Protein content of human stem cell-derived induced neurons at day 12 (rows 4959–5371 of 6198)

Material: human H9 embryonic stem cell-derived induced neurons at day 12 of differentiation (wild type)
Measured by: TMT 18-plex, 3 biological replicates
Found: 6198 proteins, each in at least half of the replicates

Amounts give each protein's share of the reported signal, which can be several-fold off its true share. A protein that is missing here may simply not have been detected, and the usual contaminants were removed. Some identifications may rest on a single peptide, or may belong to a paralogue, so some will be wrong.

rank,gene,amount (ppm)
4959,BOLA3,17
4960,ULK1,17
4961,IFT22,17
4962,SIRT6,17
4963,SLC25A17,17
4964,NFRKB,17
4965,SFMBT1,17
4966,NRIP1,17
4967,L3MBTL3,17
4968,EPS8,17
4969,CD200,17
4970,AKT2,17
4971,TCEAL5,17
4972,ZBTB14,17
4973,MED20,17
4974,BCL2L12,17
4975,FAM200C,17
4976,SLC38A1,17
4977,PWP1,17
4978,MAN2C1,17
4979,CHM,17
4980,PRKD2,17
4981,IRF2BP1,17
4982,TOMM20,17
4983,RASA2,17
4984,DENND2B,17
4985,ANO8,17
4986,PTCD2,17
4987,UCKL1,17
4988,GPATCH4,17
4989,SRSF6,17
4990,GSTCD,17
4991,UACA,17
4992,SORT1,17
4993,MED15,17
4994,NDUFS3,17
4995,OSBPL2,17
4996,SUDS3,17
4997,SIPA1,17
4998,SLBP,17
4999,CST3,17
5000,PCLAF,17
5001,BECN1,17
5002,PCDHA4,17
5003,PPDPF,17
5004,RANBP9,17
5005,NFKB1,17
5006,ABCB10,17
5007,C8orf82,17
5008,ZDHHC17,17
5009,LYN,17
5010,AKAP7,17
5011,GOLGA1,17
5012,ZNF574,17
5013,GPAA1,17
5014,PDE1A,17
5015,PLEKHO1,17
5016,CCDC51,17
5017,HDAC8,17
5018,NQO2,17
5019,LRRC4B,17
5020,FAHD1,17
5021,KIN,17
5022,MLLT11,17
5023,KANSL1,17
5024,RASA3,17
5025,GGA2,17
5026,SRSF8,17
5027,PBX2,17
5028,PITPNM2,17
5029,ARL2,17
5030,WRN,17
5031,B4GALT4,17
5032,LRRC8D,16
5033,NSUN4,16
5034,ORC5,16
5035,NUTF2,16
5036,IGDCC4,16
5037,ATP2A1,16
5038,XPO6,16
5039,KLHL9,16
5040,FMNL1,16
5041,KBTBD11,16
5042,RAB22A,16
5043,EXOSC3,16
5044,COMMD2,16
5045,EXOC6,16
5046,KLHDC8A,16
5047,QPRT,16
5048,YTHDF2,16
5049,VPS37A,16
5050,PFKFB3,16
5051,MIEN1,16
5052,CLYBL,16
5053,RRN3,16
5054,SEC61B,16
5055,MFN1,16
5056,LONP2,16
5057,IQCB1,16
5058,TIMM9,16
5059,SIPA1L1,16
5060,ANKRD52,16
5061,HDHD5,16
5062,FGFR1,16
5063,ARFIP2,16
5064,TRIM27,16
5065,GCFC2,16
5066,FAT1,16
5067,ADGRL3,16
5068,MTX3,16
5069,CASP8AP2,16
5070,LAMP1,16
5071,NTRK1,16
5072,RTN4IP1,16
5073,UBE2H,16
5074,CSNK1G1,16
5075,VPS13D,16
5076,SRCAP,16
5077,PYCR3,16
5078,CEP128,16
5079,GFER,16
5080,MED25,16
5081,CACNB1,16
5082,SMAD1,16
5083,PLEKHJ1,16
5084,TOMM40L,16
5085,SULT4A1,16
5086,RTN4RL1,16
5087,UBL3,16
5088,METTL26,16
5089,ICE2,16
5090,TMEM169,16
5091,PAG1,16
5092,KRAS,16
5093,NYNRIN,16
5094,CALM1,16
5095,ATPAF2,16
5096,COMMD9,16
5097,SHD,16
5098,DCUN1D1,16
5099,KIFAP3,16
5100,USP28,16
5101,TJAP1,16
5102,MROH1,16
5103,PELO,16
5104,ZCCHC3,16
5105,UBXN6,16
5106,NFYC,16
5107,C12orf57,16
5108,SETD5,16
5109,NFYB,16
5110,EIF4H,15
5111,CD81,15
5112,PRPS1,15
5113,C1QL1,15
5114,GLI3,15
5115,MBIP,15
5116,PLCB1,15
5117,SP3,15
5118,COA1,15
5119,ABCC9,15
5120,CBFA2T3,15
5121,ATP5B,15
5122,RIPK1,15
5123,BNIP1,15
5124,SMPD4,15
5125,ERMP1,15
5126,FAM234A,15
5127,RAB39B,15
5128,NOL3,15
5129,KIRREL2,15
5130,PIAS4,15
5131,NT5DC1,15
5132,PRKD3,15
5133,MLST8,15
5134,RADX,15
5135,CAMSAP3,15
5136,TACO1,15
5137,RILPL1,15
5138,PIK3R2,15
5139,ATXN1L,15
5140,PCDHGA10,15
5141,SNAP25,15
5142,TM7SF2,15
5143,ANKIB1,15
5144,FBXO42,15
5145,TNKS,15
5146,SLFN5,15
5147,KIF3C,15
5148,ADCY6,15
5149,VPS54,15
5150,SRBD1,15
5151,RAB4A,15
5152,LARP1B,15
5153,STAT6,15
5154,EPHA7,15
5155,RFX3,15
5156,EMC10,15
5157,ARSB,15
5158,ING1,15
5159,UPF3B,15
5160,PHACTR1,15
5161,ORC2,15
5162,GID8,15
5163,COMMD3-BMI1,15
5164,KMT2E,15
5165,CDK19,15
5166,SNIP1,15
5167,LRIG2,15
5168,SLIT2,15
5169,DHCR7,15
5170,INF2,15
5171,PIGU,15
5172,GUCY1B1,15
5173,DNAL1,15
5174,TSEN15,15
5175,RNF168,15
5176,OFD1,15
5177,MT-CO2,15
5178,KHDRBS3,15
5179,RNASEH2C,15
5180,MAP3K4,15
5181,PCGF3,15
5182,FAM120C,15
5183,HSPA13,15
5184,NUDT6,15
5185,LRRC14,14
5186,MBD1,14
5187,ERGIC3,14
5188,ZNF219,14
5189,DUT,14
5190,TRMT112,14
5191,CISD2,14
5192,PABIR1,14
5193,STIM2,14
5194,VANGL1,14
5195,PPP2R5A,14
5196,EXOG,14
5197,CCDC184,14
5198,COA4,14
5199,UIMC1,14
5200,FXYD6,14
5201,RWDD3,14
5202,RXRG,14
5203,POLR1F,14
5204,TPM4,14
5205,PACS2,14
5206,CDC42EP4,14
5207,GTPBP6,14
5208,CHLSN,14
5209,MYSM1,14
5210,COQ7,14
5211,ISG15,14
5212,TRO,14
5213,POLR1D,14
5214,GJC1,14
5215,ACOX3,14
5216,DOP1A,14
5217,YTHDC2,14
5218,DNAJC15,14
5219,SNX3,14
5220,ZKSCAN8,14
5221,GLRX5,14
5222,LSM12,14
5223,TIAM2,14
5224,SMPD1,14
5225,EBF3,14
5226,RTN2,14
5227,RGPD2,14
5228,CYRIA,14
5229,WDR73,14
5230,CDK5RAP2,14
5231,DERL2,14
5232,PNMA2,14
5233,MINDY3,14
5234,IDUA,14
5235,INTS11,14
5236,DNTTIP1,14
5237,NEUROD2,14
5238,WDR77,14
5239,MPI,14
5240,KLHL11,14
5241,PDK1,14
5242,AUTS2,14
5243,BACH1,14
5244,RWDD2A,14
5245,LRFN3,14
5246,DHRS11,14
5247,HSD17B7,14
5248,MATCAP1,14
5249,CRTAC1,14
5250,PWWP3A,14
5251,MAPKAP1,14
5252,MAGI2,14
5253,TBC1D17,14
5254,CCDC86,14
5255,KIF20A,14
5256,PPP1R14C,14
5257,CORO2B,14
5258,ABL1,14
5259,IBTK,14
5260,DPP10,14
5261,TCEA1,14
5262,TTC8,13
5263,TPPP,13
5264,ABCB8,13
5265,ABTB3,13
5266,ATOX1,13
5267,TSEN34,13
5268,HEATR6,13
5269,CALB2,13
5270,HMG20B,13
5271,ARHGEF6,13
5272,FSBP,13
5273,DSN1,13
5274,CNTN4,13
5275,ADA,13
5276,POLE,13
5277,GPC2,13
5278,BACH2,13
5279,PCLO,13
5280,ZBTB39,13
5281,CENPC,13
5282,OSGEPL1,13
5283,LSM1,13
5284,YRDC,13
5285,TAOK3,13
5286,KCTD13,13
5287,TACC1,13
5288,AGO1,13
5289,CHP1,13
5290,MXRA7,13
5291,GIGYF1,13
5292,GRIA2,13
5293,GPM6A,13
5294,ABCB6,13
5295,CLSPN,13
5296,ERI1,13
5297,OTUD5,13
5298,PNPLA8,13
5299,YTHDC1,13
5300,LYPLAL1,13
5301,ORC6,13
5302,KCTD15,13
5303,KIF14,13
5304,HYCC2,13
5305,PRKCZ,13
5306,SDE2,13
5307,EXOSC8,13
5308,PMM2,13
5309,CDK14,13
5310,AGAP2,13
5311,LRFN1,13
5312,GTDC1,13
5313,CLNS1A,13
5314,FANCI,13
5315,OTUD7B,13
5316,USP4,13
5317,USP34,13
5318,XKR7,13
5319,NLGN1,13
5320,POLR3E,13
5321,NHERF2,13
5322,ASNSD1,13
5323,SLC35A2,13
5324,PCYT1B,13
5325,GADD45GIP1,13
5326,SLC18A3,13
5327,CAMK1,13
5328,KCTD8,13
5329,IER3IP1,13
5330,STK25,13
5331,DDX31,13
5332,TEX2,13
5333,CLK2,13
5334,YIPF5,13
5335,ARL6IP4,13
5336,MSRB2,13
5337,POLR3F,13
5338,MLLT10,13
5339,SENP7,13
5340,SEMA6B,13
5341,CELF3,13
5342,PIP4K2A,13
5343,CLVS2,13
5344,CENPE,13
5345,DPH1,13
5346,ENTPD6,13
5347,EXT2,13
5348,RUNDC3A,13
5349,CCDC43,13
5350,PHF21B,13
5351,PRC1,13
5352,LENG8,13
5353,CCDC177,13
5354,ADGRB3,13
5355,DIPK2A,13
5356,COQ8B,13
5357,BAALC,12
5358,ZNF503,12
5359,ANAPC4,12
5360,DAP,12
5361,CRPPA,12
5362,EMC7,12
5363,NECTIN3,12
5364,PDZD8,12
5365,THAP12,12
5366,MTERF4,12
5367,DCAF8,12
5368,STMN3,12
5369,C19orf47,12
5370,INPP5A,12
5371,FCHSD1,12